# Gsn (Gelsolin), Mus musculus (entries 1 to 221 of 664)

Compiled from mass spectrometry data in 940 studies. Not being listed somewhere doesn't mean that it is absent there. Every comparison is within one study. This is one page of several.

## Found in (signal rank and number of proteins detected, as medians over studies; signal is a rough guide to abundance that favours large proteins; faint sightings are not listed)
- podocytes — no. 30 of 5500 (2 studies, 18 to 43)
- glomeruli — no. 45 of 9700 (1 study)
- amniotic fluid — no. 13 of 530 (1 study)
- kidney glomerulus — no. 54 of 8800 (1 study)
- MH22a cells — no. 47 of 6300 (1 study)
- 3T3-L1 adipocytes — no. 35 of 3000 (1 study)
- osteoclasts — no. 38 of 3400 (1 study)
- tenocytes — no. 52 of 6200 (1 study)
- visceral adipose tissue — no. 54 of 6300 (2 studies, 34 to 74)
- pericytes — no. 49 of 5000 (1 study)
- lens — no. 42 of 3100 (2 studies, 37 to 47)
- synovial fluid — no. 34 of 2000 (1 study)
- subcutaneous adipose tissue — no. 64 of 6200 (2 studies, 37 to 91)
- preosteoclasts — no. 62 of 5600 (1 study)
- calvarial osteoblasts — no. 58 of 4800 (1 study)
- cerebrospinal fluid — no. 26 of 900 (8 studies, middle half 20 to 34)
- glomerulus — no. 58 of 4200 (5 studies, 25 to 91)
- nucleus pulposus — no. 59 of 4300 (1 study)
- mesangial cells — no. 54 of 3500 (1 study)
- calvaria — no. 65 of 4600 (1 study)
- Hoxb8-derived neutrophils — no. 62 of 3900 (1 study)
- monocytic MDSCs — no. 43 of 1900 (1 study)
- sciatic nerve — no. 78 of 5500 (6 studies, 62 to 100)
- distal colon — no. 82 of 6000 (1 study)
- skin fibroblasts — no. 80 of 5400 (1 study)
- Hoxb8-derived macrophages — no. 78 of 5100 (2 studies, 36 to 120)
- mast cells — no. 90 of 6600 (1 study)
- bone marrow neutrophils — no. 70 of 3700 (4 studies, 36 to 210)
- MutuDC cells — no. 93 of 6400 (1 study)
- lung fibroblasts — no. 98 of 7100 (1 study)
- ascites — no. 46 of 1500 (2 studies, 37 to 54)
- lens fiber cells — no. 58 of 2300 (1 study)
- thoracic aorta — no. 84 of 4400 (2 studies, 56 to 110)
- iKras PDAC cells — no. 93 of 5100 (1 study)
- bronchoalveolar lavage fluid — no. 24 of 320 (5 studies, 11 to 31)
- seminal vesicle — no. 32 of 560 (1 study)
- blood serum — no. 26 of 350 (7 studies, 21 to 34)
- bone marrow-derived macrophages — no. 83 of 3600 (13 studies, middle half 54 to 120)
- NIH-3T3 cells — no. 89 of 4100 (10 studies, middle half 82 to 100)
- subcutaneous white adipose tissue — no. 110 of 6100 (3 studies, 94 to 150)
- MC3T3 cells — no. 31 of 480 (1 study)
- epididymal white adipose tissue — no. 99 of 4800 (5 studies, 50 to 150)
- blood plasma — no. 31 of 450 (20 studies, middle half 27 to 36)
- lung neutrophils — no. 93 of 4000 (2 studies, 66 to 120)
- bone marrow-derived macrophages (Mus musculus with Mycobacterium avium) — no. 69 of 2100 (1 study)
- lymph node fibroblastic reticular cells — no. 79 of 2800 (1 study)
- lung — no. 110 of 5000 (22 studies, middle half 90 to 150)
- paw skin — no. 130 of 6900 (2 studies, 120 to 140)
- gonadal white adipocytes — no. 140 of 7600 (1 study)
- forearm bone — no. 130 of 6400 (1 study)
- spinal cord macrophages — no. 150 of 8400 (1 study)
- large intestine — no. 140 of 7300 (1 study)
- peritoneal fluid — no. 21 of 160 (1 study)
- blood myeloid cells — no. 130 of 6000 (1 study)
- dorsal root ganglion — no. 150 of 7900 (3 studies, 110 to 430)
- C2C12 cells — no. 130 of 6100 (2 studies, 110 to 150)
- kidney (Mus musculus with Mouse kidney parvovirus) — no. 78 of 2100 (1 study)
- urinary catheter (Mus musculus with Enterococcus faecalis) — no. 20 of 140 (1 study)
- gonadal adipose tissue — no. 140 of 6400 (1 study)
- CLU177 cells — no. 110 of 4100 (1 study)
- pelvis — no. 140 of 6100 (1 study)
- macrophages — no. 130 of 5500 (2 studies, 130 to 140)
- superior mesenteric artery — no. 90 of 2400 (1 study)
- stomach — no. 160 of 7700 (3 studies, 150 to 250)
- cecal submucosal edema — no. 83 of 2100 (1 study)
- femur — no. 110 of 3700 (2 studies, 81 to 140)
- gastric epithelial cells — no. 120 of 4400 (1 study)
- small cell lung cancer cells — no. 140 of 5700 (1 study)
- bone marrow-derived dendritic cells — no. 100 of 2900 (2 studies, 70 to 130)
- trachea — no. 67 of 1300 (1 study)
- aortic arch — no. 79 of 1700 (3 studies, 61 to 81)
- fibroblasts — no. 150 of 6400 (2 studies, 79 to 230)
- blood basophils — no. 120 of 3700 (1 study)
- aorta — no. 100 of 2800 (6 studies, 26 to 150)
- cerebral microvessels — no. 93 of 2300 (1 study)
- peripheral nerve — no. 110 of 2900 (1 study)
- ear dermis — no. 87 of 2000 (1 study)
- middle cerebral artery — no. 69 of 1100 (1 study)
- LM3 cells — no. 160 of 5800 (1 study)
- tendon — no. 100 of 2300 (3 studies, 61 to 120)
- skin — no. 110 of 2600 (4 studies, 68 to 260)
- abscess interface (Mus musculus with Staphylococcus aureus) — no. 100 of 2200 (1 study)
- RAW264.7 cells (Mus musculus with Streptococcus suis) — no. 120 of 2800 (1 study)
- cochlea — no. 79 of 1300 (1 study)
- gonadal white adipose tissue — no. 73 of 1000 (1 study)
- myeloid-derived suppressor cells — no. 42 of 340 (1 study)
- proximal colon — no. 180 of 5900 (1 study)
- embryonic fibroblasts — no. 160 of 5000 (25 studies, middle half 77 to 240)
- colon — no. 130 of 3300 (12 studies, middle half 110 to 230)
- bone marrow-derived dendritic cells (Mus musculus with Murine coronavirus) — no. 120 of 2600 (1 study)
- RAW264.7 cells — no. 140 of 3800 (6 studies, 99 to 250)
- lineage-negative bone marrow cells — no. 150 of 4000 (1 study)
- dorsal root ganglion macrophages — no. 100 of 1900 (1 study)
- immortalized macrophages — no. 140 of 3400 (2 studies, 140 to 150)
- forepaw — no. 140 of 3500 (1 study)
- jejunum — no. 180 of 5400 (3 studies, 180 to 540)
- aortic root — no. 120 of 2400 (1 study)
- leukemia stem cells — no. 200 of 6100 (2 studies, 67 to 320)
- PMJ2-R cells — no. 49 of 370 (1 study)
- spleen — no. 200 of 6100 (13 studies, middle half 170 to 420)
- lung tumor — no. 190 of 5000 (2 studies, 180 to 200)
- saliva — no. 140 of 2700 (1 study)
- cecum — no. 180 of 4200 (1 study)
- blood plasma (Mus musculus with Candida albicans) — no. 59 of 450 (1 study)
- periodontal ligament — no. 62 of 500 (1 study)
- cancer-associated fibroblasts — no. 210 of 5500 (1 study)
- colonic mucus — no. 110 of 1500 (1 study)
- hepatocellular carcinoma tumor — no. 93 of 1100 (1 study)
- kidney abscess (Mus musculus with Staphylococcus aureus) — no. 130 of 2100 (1 study)
- BV-2 cells — no. 220 of 6000 (5 studies, 41 to 540)
- spleen B cells — no. 220 of 5900 (2 studies, 220 to 230)
- thymus — no. 260 of 7800 (3 studies, 180 to 390)
- muscle stem cells — no. 230 of 5900 (2 studies, 110 to 350)
- back skin dermis — no. 130 of 1900 (1 study)
- right atrium — no. 230 of 5500 (2 studies, 180 to 280)
- TtT/GF cells — no. 140 of 2000 (1 study)
- granulosa cells — no. 180 of 3200 (1 study)
- liver-recruited macrophages — no. 210 of 4600 (1 study)
- kidney medullary cells — no. 200 of 4200 (1 study)
- sublingual gland — no. 200 of 3900 (1 study)
- efferent mesenteric lymph — no. 59 of 350 (1 study)
- cornea — no. 100 of 1000 (2 studies, 70 to 130)
- GT1-7 cells — no. 200 of 3700 (1 study)
- bone marrow — no. 170 of 2600 (5 studies, 150 to 330)
- carotid artery — no. 56 of 300 (1 study)
- C2C12 myoblasts — no. 140 of 1700 (1 study)
- B cells — no. 260 of 6000 (3 studies, 210 to 760)
- cardiac outflow tract — no. 270 of 6200 (1 study)
- pulmonary artery smooth muscle cells — no. 160 of 2200 (1 study)
- prostate — no. 190 of 3100 (2 studies, 97 to 290)
- EpH4 cells — no. 150 of 1800 (1 study)
- diaphragm — no. 280 of 6100 (1 study)
- Hoxb8-FL cells — no. 180 of 2600 (1 study)
- IMG microglial cells — no. 320 of 7700 (2 studies, 210 to 430)
- colon (Mus musculus with Citrobacter rodentium) — no. 250 of 4700 (1 study)
- peritoneal mast cells — no. 260 of 4700 (1 study)
- marginal zone B cells — no. 270 of 4900 (1 study)
- splenic marginal zone B cells — no. 270 of 4900 (1 study)
- MPC3 cells — no. 190 of 2500 (1 study)
- cultured microglia — no. 330 of 7000 (1 study)
- humerus — no. 61 of 240 (1 study)
- left atrium — no. 280 of 5300 (2 studies, 210 to 360)
- immortalized bone marrow-derived macrophages — no. 260 of 4400 (5 studies, 52 to 650)
- alveolar type 2 cells — no. 240 of 3700 (1 study)
- afferent mesenteric lymph — no. 72 of 330 (1 study)
- back skin — no. 240 of 3600 (1 study)
- ovary — no. 340 of 6900 (2 studies, 180 to 490)
- brain interstitial fluid — no. 93 of 510 (1 study)
- type II pneumocytes — no. 170 of 1600 (1 study)
- colon enterocytes — no. 160 of 1500 (1 study)
- small mesenteric artery — no. 140 of 1100 (1 study)
- E0771 cells — no. 340 of 6000 (1 study)
- small intestine — no. 350 of 6000 (2 studies, 300 to 400)
- Renca cells — no. 140 of 920 (1 study)
- pancreatic cancer cells — no. 380 of 7100 (1 study)
- alveolar macrophages — no. 300 of 4000 (1 study)
- urine — no. 110 of 580 (7 studies, 11 to 280)
- glomerular endothelial cells — no. 300 of 4000 (1 study)
- ileum (Mus musculus with Schistosoma mansoni) — no. 160 of 1100 (1 study)
- NCU10K cells — no. 290 of 3600 (1 study)
- bone marrow myeloid cells — no. 85 of 300 (1 study)
- cornea (Mus musculus with Homo sapiens) — no. 140 of 830 (1 study)
- ML-1 cells — no. 410 of 7000 (1 study)
- AML cells — no. 370 of 5600 (1 study)
- adipose tissue — no. 410 of 6500 (1 study)
- kidney tubules — no. 400 of 6100 (2 studies, 370 to 430)
- naive CD4+ T cells — no. 300 of 3500 (4 studies, 230 to 660)
- pancreatic islets — no. 390 of 5500 (7 studies, 140 to 600)
- submandibular gland — no. 320 of 3900 (1 study)
- naive CD8+ T cells — no. 360 of 4700 (2 studies, 120 to 610)
- tear fluid — no. 190 of 1300 (2 studies, 61 to 320)
- flexor digitorum brevis muscle — no. 220 of 1700 (1 study)
- C2C12 myotubes — no. 340 of 3700 (4 studies, 86 to 640)
- LLC cells — no. 420 of 5500 (1 study)
- J774A.1 macrophages — no. 56 of 98 (1 study)
- colon epithelial cells — no. 390 of 4700 (5 studies, 180 to 500)
- kidney — no. 410 of 5100 (27 studies, middle half 280 to 480)
- gastruloids — no. 420 of 5500 (1 study)
- hippocampal slice culture — no. 240 of 1800 (1 study)
- intestine — no. 460 of 6000 (4 studies, 250 to 860)
- frontal cortex — no. 440 of 5400 (2 studies, 75 to 800)
- intestinal dendritic cells — no. 140 of 580 (1 study)
- embryo — no. 460 of 5700 (1 study)
- muscle — no. 360 of 3500 (3 studies, 200 to 370)
- Pfa1 embryonic fibroblasts — no. 270 of 1900 (1 study)
- cortical thymic epithelial cells — no. 340 of 2900 (1 study)
- primary myoblasts — no. 450 of 5000 (2 studies, 350 to 540)
- colon epithelium (Mus musculus with Citrobacter rodentium) — no. 500 of 6300 (1 study)
- J774A.1 cells — no. 490 of 5900 (1 study)
- astrocytes — no. 530 of 6800 (2 studies, 320 to 740)
- bone marrow inflammatory monocytes — no. 530 of 6700 (1 study)
- muscle satellite cells — no. 340 of 2700 (1 study)
- Y1 cells — no. 390 of 3400 (1 study)
- hepatoma cells — no. 620 of 8600 (1 study)
- hematopoietic stem cells — no. 470 of 5100 (2 studies, 370 to 570)
- spinal cord — no. 380 of 3300 (6 studies, 110 to 510)
- bone marrow monocytes — no. 430 of 4100 (1 study)
- MEF cells — no. 490 of 5100 (1 study)
- oral lavage — no. 97 of 200 (1 study)
- ileum — no. 270 of 1600 (3 studies, 180 to 290)
- activated splenocytes — no. 490 of 5000 (1 study)
- right ventricle — no. 480 of 4800 (4 studies, 360 to 580)
- intestinal epithelial cells — no. 590 of 7300 (1 study)
- heart infarct border zone — no. 380 of 2900 (1 study)
- activated B cells — no. 620 of 7800 (2 studies, 610 to 640)
- RIL-175 cells — no. 310 of 1900 (1 study)
- Pfa1 cells — no. 460 of 4100 (1 study)
- spleen T cells — no. 420 of 3300 (1 study)
- AML12 cells — no. 470 of 4100 (3 studies, 380 to 880)
- mammary tumor cells — no. 390 of 2800 (2 studies, 100 to 670)
- embryonic heart ventricle — no. 160 of 500 (1 study)
- pancreatic cancer organoids — no. 530 of 5100 (1 study)
- brown adipose tissue — no. 460 of 3800 (12 studies, middle half 300 to 540)
- neuroblastoma tumor — no. 680 of 8200 (2 studies, 670 to 680)
- left ventricle — no. 510 of 4700 (6 studies, 420 to 680)
- pancreatic ductal adenocarcinoma xenograft (Homo sapiens with Mus musculus) — no. 400 of 2800 (1 study)
- muscle-tendon junction — no. 450 of 3400 (1 study)
- extensor digitorum longus muscle — no. 440 of 3400 (2 studies, 350 to 540)
- mammary xenograft tumor (Homo sapiens with Mus musculus) — no. 690 of 8100 (1 study)
- skeletal muscle — no. 460 of 3600 (13 studies, middle half 410 to 710)
- soleus muscle — no. 400 of 2700 (9 studies, middle half 370 to 500)